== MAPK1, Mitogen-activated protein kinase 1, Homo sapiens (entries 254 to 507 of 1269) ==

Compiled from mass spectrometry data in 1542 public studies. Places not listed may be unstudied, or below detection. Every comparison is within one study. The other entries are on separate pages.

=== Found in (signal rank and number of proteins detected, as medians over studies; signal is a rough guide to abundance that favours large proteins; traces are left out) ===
- skin fibroblasts: #630 of 4100 (9 studies, middle half 560 to 720)
- thrombus: #420 of 1800 (2 studies, 400 to 440)
- OCI-Ly1 cells: #880 of 7900 (1 study)
- regulatory T cells: #550 of 3100 (1 study)
- peripheral blood mononuclear cells: #770 of 5900 (5 studies, 480 to 1200)
- SQ20B cells: #570 of 3200 (1 study)
- MD55A3 cells: #880 of 7700 (1 study)
- monocyte-derived macrophages: #620 of 3900 (10 studies, middle half 450 to 710)
- foreskin fibroblasts: #550 of 3000 (3 studies, 470 to 1600)
- trophoblast stem cells: #720 of 5200 (2 studies, 620 to 830)
- platelets: #560 of 3100 (7 studies, 380 to 830)
- dorsal subventricular zone: #280 of 770 (1 study)
- pancreatic stellate cells: #530 of 2800 (2 studies, 520 to 540)
- double-positive cells: #760 of 5800 (1 study)
- mammary epithelial and breast cancer cell lines: #660 of 4300 (1 study)
- Hep3B2.1-7 cells: #820 of 6600 (1 study)
- OCI-AML5 cells: #770 of 5900 (1 study)
- B-ALL cells: #430 of 1800 (1 study)
- 22Rv1 cells: #720 of 5100 (9 studies, middle half 630 to 1000)
- lung tumor: #690 of 4700 (5 studies, 350 to 860)
- telencephalic organoids: #770 of 5900 (1 study)
- iPSC-derived neurons: #830 of 6800 (6 studies, 610 to 2300)
- LP-1 cells: #910 of 8100 (1 study)
- bone marrow mesenchymal progenitor cells: #600 of 3500 (1 study)
- nasal epithelium ALI culture: #670 of 4300 (1 study)
- induced regulatory T cells: #600 of 3500 (1 study)
- leukemic stem/progenitor cells: #900 of 7800 (1 study)
- NB4 cells: #720 of 4900 (2 studies, 540 to 900)
- RS4;11 cells: #780 of 5800 (1 study)
- endothelial cells: #530 of 2700 (2 studies, 470 to 590)
- SW1990 cells: #860 of 7000 (1 study)
- lateral ganglionic eminence: #290 of 770 (1 study)
- astrocytes: #650 of 4000 (3 studies, 590 to 1400)
- cultured adipocytes: #800 of 6000 (1 study)
- lung adenocarcinoma cells: #780 of 5600 (3 studies, 340 to 2000)
- MRC-5 cells: #610 of 3500 (3 studies, 530 to 1200)
- KG-1 cells: #800 of 6000 (1 study)
- nasal mucosa: #650 of 4000 (1 study)
- KARPAS-45 cells: #600 of 3400 (1 study)
- OCI-AML3 cells: #680 of 4300 (3 studies, 610 to 690)
- circulating osteoprogenitor cells: #560 of 2900 (1 study)
- fibroblastic foci: #470 of 2000 (2 studies, 430 to 500)
- U-87 MG cells: #750 of 5200 (4 studies, 480 to 1200)
- BJ-5ta cells: #840 of 6400 (1 study)
- pancreatic islets: #720 of 4700 (3 studies, 610 to 910)
- valve interstitial cells: #920 of 7600 (1 study)
- A673 cells: #810 of 5900 (2 studies, 750 to 870)
- tumor pericytes: #790 of 5600 (1 study)
- OKF6/TERT1 cells: #680 of 4100 (1 study)
- adipose tissue mast cells: #580 of 3000 (1 study)
- SCC61 cells: #610 of 3300 (1 study)
- patient-derived tumoroids: #860 of 6600 (1 study)
- neural progenitor cells: #800 of 5700 (5 studies, 300 to 1000)
- nasal epithelium ALI culture (Homo sapiens with Severe acute respiratory syndrome coronavirus 2): #690 of 4300 (1 study)
- mobilized peripheral blood CD34+ cells: #960 of 8300 (1 study)
- pelvis: #780 of 5400 (1 study)
- NCI-H1975 cells: #780 of 5500 (2 studies, 690 to 880)
- neural stem cell spheroids: #550 of 2600 (1 study)
- NCI-H1568 cells: #900 of 7200 (1 study)
- SaOS-2 cells: #790 of 5400 (2 studies, 750 to 820)
- trigeminal ganglion: #520 of 2300 (1 study)
- KM12L4a cells: #810 of 5600 (1 study)
- tonsil: #650 of 3600 (2 studies, 460 to 830)
- epidermis of skin equivalent: #660 of 3700 (1 study)
- HFF-1 cells (Homo sapiens with Human betaherpesvirus 5): #780 of 5100 (1 study)
- germinal vesicle oocytes: #850 of 6000 (1 study)
- Huh1 cells: #840 of 5900 (2 studies, 760 to 920)
- visceral adipose tissue: #520 of 2300 (3 studies, 310 to 610)
- cancer cell lines: #910 of 6900 (2 studies, 720 to 1100)
- glioblastoma stem cells: #640 of 3400 (1 study)
- thymus: #610 of 3100 (1 study)
- MV4-11 cells: #880 of 6300 (6 studies, 690 to 1600)
- colorectal adenoma: #800 of 5200 (2 studies, 720 to 880)
- cultured cancer cells: #1000 of 8300 (1 study)
- urothelial cells: #960 of 7500 (1 study)
- BT-20 cells: #860 of 6000 (2 studies, 850 to 880)
- Ishikawa cells: #810 of 5400 (2 studies, 770 to 860)
- PNT1A cells: #810 of 5300 (1 study)
- urothelial cells (Homo sapiens with BK polyomavirus): #970 of 7500 (1 study)
- SCaBER cells: #820 of 5400 (1 study)
- 1321N1 cells: #1200 of 11000 (1 study)
- BT-474 cells: #860 of 5800 (4 studies, 320 to 2000)
- cancer-associated fibroblasts: #920 of 6700 (2 studies, 640 to 1200)
- SGBS preadipocytes: #570 of 2600 (1 study)
- oocytes: #490 of 1900 (1 study)
- renal proximal tubular epithelial cells: #980 of 7500 (1 study)
- HCC38 cells: #350 of 960 (1 study)
- meningioma: #520 of 2100 (1 study)
- peripheral blood leukemia cells: #850 of 5600 (3 studies, 790 to 1200)
- BJ fibroblasts: #560 of 2500 (1 study)
- urothelial tumoroids: #700 of 3800 (1 study)
- RKO cells: #820 of 5200 (9 studies, middle half 740 to 1200)
- midbrain organoids: #750 of 4400 (2 studies, 620 to 880)
- exocrine pancreas parenchyma: #560 of 2500 (1 study)
- bronchoalveolar lavage fluid: #640 of 3200 (2 studies, 410 to 880)
- SNU-475 cells: #360 of 1000 (1 study)
- Huh7 cells (Homo sapiens with SARS coronavirus): #910 of 6500 (1 study)
- lymphoma cell lines: #1100 of 9100 (1 study)
- neural retina: #320 of 810 (1 study)
- SK-MEL-239 cells: #780 of 4700 (1 study)
- urothelial tumor cells: #700 of 3700 (1 study)
- PC-3 cells: #820 of 5200 (9 studies, middle half 640 to 980)
- Huh7 cells (Homo sapiens with Severe acute respiratory syndrome coronavirus 2): #880 of 5900 (2 studies, 860 to 900)
- C-28/I2 cells: #710 of 3800 (1 study)
- UPMM2 cells: #630 of 3000 (1 study)
- semen: #480 of 1800 (1 study)
- 2-cell embryo: #900 of 6100 (1 study)
- renal proximal tubular epithelial cells (Homo sapiens with BK polyomavirus): #1000 of 7500 (1 study)
- iPSC-derived retinal pigment epithelium: #1000 of 7600 (1 study)
- SD-1 cells: #870 of 5700 (1 study)
- frontal lobe: #630 of 3000 (1 study)
- hepatic stellate cells: #930 of 6400 (1 study)
- SUM159PT cells: #860 of 5600 (5 studies, 680 to 2000)
- kidney tubules: #820 of 5000 (1 study)
- monocytes: #630 of 2900 (4 studies, 300 to 920)
- SET-2 cells: #900 of 5900 (1 study)
- Calu-3 cells (Homo sapiens with Severe acute respiratory syndrome coronavirus 2): #1000 of 7400 (4 studies, 950 to 1100)
- Huh7 cells: #940 of 6500 (14 studies, middle half 520 to 1100)
- HAP1 cells: #980 of 7100 (11 studies, middle half 890 to 1600)
- AML blasts: #830 of 5000 (1 study)
- umbilical cord blood: #550 of 2200 (1 study)
- spleen: #670 of 3200 (1 study)
- neurons: #890 of 5800 (1 study)
- GSC456 glioblastoma stem cells: #990 of 7000 (1 study)
- NCI-H1650 cells: #680 of 3300 (1 study)
- pancreas: #710 of 3600 (6 studies, 410 to 1300)
- JSQ-3 cells: #680 of 3300 (1 study)
- induced neurons: #910 of 5900 (5 studies, 280 to 1800)
- fibroblasts: #900 of 5700 (6 studies, 580 to 1500)
- LS174T cells: #820 of 4700 (2 studies, 680 to 950)
- HEL92.1.7 cells: #910 of 5800 (1 study)
- HSC-6 cells: #680 of 3200 (1 study)
- SCC13 cells: #790 of 4400 (1 study)
- choroid plexus organoids: #950 of 6300 (1 study)
- EA.hy926 cells: #1100 of 7900 (2 studies, 380 to 1700)
- Caco-2 cells (Homo sapiens with Severe acute respiratory syndrome coronavirus 2): #850 of 5100 (4 studies, 740 to 1100)
- epidermis: #540 of 2100 (4 studies, 310 to 950)
- HEK293 Flp-In cells: #1100 of 8400 (1 study)
- HSB-2 cells: #690 of 3300 (1 study)
- oral squamous cell carcinoma: #810 of 4600 (1 study)
- SeAx cells: #710 of 3500 (1 study)
- gastric cancer cell lines: #1000 of 7500 (1 study)
- SNU-C5 cells (Homo sapiens with Escherichia coli): #1100 of 9100 (1 study)
- dermal microvascular endothelial cells: #980 of 6700 (2 studies, 940 to 1000)
- PLB-985 cells: #920 of 5900 (1 study)
- Caco-2 cells: #840 of 4900 (6 studies, 640 to 1200)
- SIG-M5 cells: #920 of 5800 (1 study)
- cholangiocytes: #1000 of 7500 (1 study)
- THP-1 cells (Homo sapiens with Semliki Forest virus): #850 of 4900 (1 study)
- lung: #700 of 3400 (9 studies, middle half 640 to 950)
- ML-2 cells: #920 of 5800 (1 study)
- Merkel cell carcinoma xenograft tumor (Homo sapiens with Mus musculus): #1300 of 11000 (1 study)
- LS180 cells: #1300 of 11000 (1 study)
- SK-MEL-147 cells: #1100 of 8000 (1 study)
- RMG-1 cells: #620 of 2500 (1 study)
- peripheral blood leukocytes: #780 of 4100 (1 study)
- PL-21 cells: #930 of 5700 (1 study)
- HEK293 cells: #880 of 5200 (51 studies, middle half 730 to 1100)
- mesenchymal stem cells: #970 of 6300 (3 studies, 560 to 2300)
- WM-266-4 cells: #610 of 2500 (1 study)
- KGN cells: #780 of 4100 (3 studies, 640 to 830)
- HaCaT cells: #700 of 3200 (8 studies, middle half 560 to 830)
- LPS141 cells: #1000 of 6600 (1 study)
- sonicate fluid: #650 of 2700 (1 study)
- rectal cancer: #780 of 4000 (1 study)
- tubulointerstitium: #440 of 1300 (1 study)
- keratinocytes: #780 of 4000 (5 studies, 630 to 970)
- A375 cells: #950 of 5900 (14 studies, middle half 800 to 1200)
- U251 cells: #920 of 5400 (3 studies, 470 to 1200)
- breast: #640 of 2600 (5 studies, 340 to 1100)
- giant cell tumor of bone cells: #1000 of 7000 (1 study)
- patient-derived glioblastoma cells: #800 of 4100 (1 study)
- DU145 cells: #990 of 6200 (2 studies, 730 to 1200)
- left atrium: #910 of 5300 (1 study)
- bladder cancer cell lines: #880 of 4900 (1 study)
- AsPC-1 cells: #790 of 4000 (3 studies, 780 to 1100)
- SW48 cells: #730 of 3400 (1 study)
- activated CD4+ T cells: #740 of 3400 (1 study)
- KM12SM cells: #1000 of 6700 (1 study)
- teratoma: #740 of 3400 (1 study)
- vestibular schwannoma: #290 of 530 (1 study)
- HEK293T cells: #920 of 5300 (46 studies, middle half 660 to 1300)
- SNU-C5 cells: #1100 of 8000 (1 study)
- pancreatic duct-like organoids: #910 of 5200 (2 studies, 800 to 1000)
- skin: #750 of 3400 (11 studies, middle half 650 to 790)
- red blood cells: #370 of 840 (3 studies, 360 to 570)
- subcutaneous adipose tissue: #710 of 3100 (4 studies, 380 to 1300)
- iPSC-derived midbrain progenitor cells: #1000 of 6700 (1 study)
- lung alveoli: #520 of 1700 (1 study)
- blood: #600 of 2200 (2 studies, 540 to 660)
- THP-1 macrophages: #810 of 4000 (10 studies, middle half 600 to 880)
- CD4+ CAR-T cells: #910 of 5100 (1 study)
- placental villi (Homo sapiens with Zika virus): #730 of 3200 (1 study)
- EOL-1 cells: #980 of 5900 (1 study)
- pelvis bone marrow: #950 of 5500 (1 study)
- liver metastasis: #1100 of 7000 (1 study)
- ALL-SIL cells: #740 of 3300 (1 study)
- tear fluid: #670 of 2700 (6 studies, 530 to 1100)
- ovarian carcinoma: #860 of 4400 (1 study)
- UPMM3 cells: #740 of 3200 (1 study)
- A549 cells (Homo sapiens with Influenza A virus): #1100 of 7100 (4 studies, 1000 to 2600)
- bone marrow reticulocytes: #540 of 1700 (1 study)
- acute myeloid leukemia cells: #850 of 4300 (1 study)
- placental villi: #740 of 3200 (1 study)
- blastocyst: #990 of 5800 (1 study)
- breast tumor: #750 of 3200 (9 studies, middle half 540 to 820)
- colon: #870 of 4300 (9 studies, middle half 600 to 890)
- SW480 cells: #1100 of 6500 (9 studies, middle half 880 to 1300)
- OMM2.5 cells: #770 of 3400 (1 study)
- testicular peritubular cells: #670 of 2600 (2 studies, 630 to 710)
- BLM cells: #1200 of 7700 (1 study)
- bone marrow mesenchymal stem cells: #840 of 4000 (3 studies, 250 to 890)
- granulosa cells: #840 of 4000 (4 studies, 740 to 1200)
- CD34+ hematopoietic stem/progenitor cells: #1100 of 7000 (1 study)
- AGS cells: #960 of 5300 (3 studies, 890 to 1100)
- SW1463 cells: #1200 of 8600 (1 study)
- SU-DIPGXIII cells: #680 of 2600 (1 study)
- mature scar: #500 of 1400 (1 study)
- UT-7 cells: #1000 of 5900 (1 study)
- skull: #870 of 4200 (2 studies, 770 to 970)
- HK-2 cells: #910 of 4600 (2 studies, 370 to 1400)
- HEL cells: #990 of 5500 (1 study)
- prostate: #680 of 2500 (4 studies, 380 to 790)
- seminal plasma: #370 of 780 (1 study)
- ERα-CALUX cells: #920 of 4700 (1 study)
- JeKo-1 cells: #1000 of 5500 (1 study)
- Jurkat cells: #1100 of 6300 (16 studies, middle half 990 to 1200)
- HFFF-TERT fibroblasts (Homo sapiens with Vaccinia virus): #1100 of 6900 (2 studies, 820 to 1400)
- skull bone marrow: #890 of 4300 (1 study)
- MIA PaCa-2 cells: #960 of 5100 (13 studies, middle half 740 to 1100)
- intestinal epithelial cell monolayers: #1000 of 5500 (1 study)
- HMy2.C1R cells: #1200 of 7700 (1 study)
- right atrium: #980 of 5200 (2 studies, 940 to 1000)
- LOUCY cells: #820 of 3600 (1 study)
- fibroblasts (Homo sapiens with Human betaherpesvirus 5): #1100 of 6900 (1 study)
- HFFF-TERT fibroblasts: #1100 of 6900 (2 studies, 810 to 1400)
- sperm: #860 of 4000 (7 studies, 460 to 1900)
- AML cells: #1000 of 5800 (4 studies, 680 to 1400)
- D283 Med cells: #1300 of 9600 (1 study)
- KG-1a cells: #1000 of 6000 (1 study)
- placenta barrier model: #1100 of 7000 (1 study)
- A549 cells (Homo sapiens with Influenza B virus): #990 of 5300 (1 study)
- enteroids: #1100 of 6300 (1 study)
- JHOC-5 cells: #1100 of 6900 (2 studies, 660 to 1600)
- KYSE-270 cells: #1200 of 8300 (1 study)
- coronary artery endothelial cells: #850 of 3900 (4 studies, 600 to 1200)
- OE33 cells: #920 of 4600 (2 studies, 900 to 950)
- striatum: #400 of 840 (1 study)
- OV81.2 cells: #1200 of 7200 (1 study)
- MEG-01 cells: #1200 of 7300 (2 studies, 1100 to 1200)
- A-498 cells: #1000 of 5300 (2 studies, 930 to 1100)
- type 2 skeletal muscle fibers: #600 of 1900 (1 study)
- HCT116 cells: #980 of 5100 (34 studies, middle half 860 to 1200)
- naive pluripotent stem cells: #900 of 4300 (1 study)